# Allophanate hydrolase subunit 1 (CD630_13860) in Clostridioides difficile

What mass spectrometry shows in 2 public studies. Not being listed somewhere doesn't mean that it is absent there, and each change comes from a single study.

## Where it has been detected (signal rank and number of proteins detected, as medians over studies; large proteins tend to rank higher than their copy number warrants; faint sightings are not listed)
• cultured cells; #1000 of 1900 (1 study)
• cultured cells (Clostridioides difficile with Agathobacter rectalis); #1200 of 1700 (1 study)

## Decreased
• spores vs vegetative cells [spores of Clostridioides difficile 630 vs vegetative cells of Clostridioides difficile 630 grown in culture]: 7.8x (n=3)